# Probable actin-related protein 2/3 complex subunit 2 (arx-4) in Caenorhabditis elegans

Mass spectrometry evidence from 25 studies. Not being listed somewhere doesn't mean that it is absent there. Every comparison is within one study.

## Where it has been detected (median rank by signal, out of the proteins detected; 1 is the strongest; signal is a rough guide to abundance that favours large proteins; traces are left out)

- embryo; rank 660 of 1900 (1 study)
- young adult; rank 1200 of 5200 (2 studies, 1000 to 1300)
- dauer larva; rank 1000 of 3100 (1 study)
- L4 larva; rank 1400 of 6000 (1 study)
- whole animal; rank 1300 of 4700 (4 studies, 1000 to 1900)
- larva; rank 1100 of 3300 (1 study)
- gonad; rank 1100 of 2500 (1 study)
- whole body; rank 1500 of 5100 (7 studies, 1200 to 2100)
- intestine; rank 1000 of 2100 (1 study)
- whole organism; rank 1800 of 4500 (5 studies, 980 to 2300)
- gravid adult; rank 2100 of 3400 (1 study)

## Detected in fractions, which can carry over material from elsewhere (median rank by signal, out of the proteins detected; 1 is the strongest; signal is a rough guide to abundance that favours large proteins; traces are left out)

- whole-animal lysate, soluble fraction; rank 950 of 4000 (1 study)
- whole animal, insoluble fraction; rank 1000 of 3900 (1 study)

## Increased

- added Sip1 vs no added chaperone, in insoluble fraction of lysate from non-synchronized hsp-17 deletion Caenorhabditis elegans heated at 37 °C: 3.5-fold (n=4)

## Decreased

- added Sip1 vs no added chaperone, in soluble fraction of lysate from non-synchronized hsp-17 deletion Caenorhabditis elegans heated at 37 °C: 1.6-fold (n=4)
- daf-2(e1370) vs wild type, both at day 15 of adulthood, in whole adult C. elegans worms: 1.7-fold (n=4)

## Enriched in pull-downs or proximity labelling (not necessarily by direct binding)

- anti-Lys48-linked polyubiquitin IP vs anti-FLAG control IP, in immunoprecipitates from wild-type Caenorhabditis elegans at day 5 of adulthood: 4.9-fold (n=3)
- Hsp16.2 pull-down vs pre-immune serum control, at 20 °C, in antiserum co-immunoprecipitations from lysate of mixed-stage Caenorhabditis elegans worms: 2.2-fold (n=3)
- UNC-45-miniTurbo proximity labelling vs muscle cytosolic TurboID, in streptavidin pull-downs from young adult Caenorhabditis elegans with transgenes expressed in body wall muscle: quantified only in UNC-45 miniTurbo (n=5)

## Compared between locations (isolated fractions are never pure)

- gonad vs intestine, in Caenorhabditis elegans: 3-fold higher (n=3)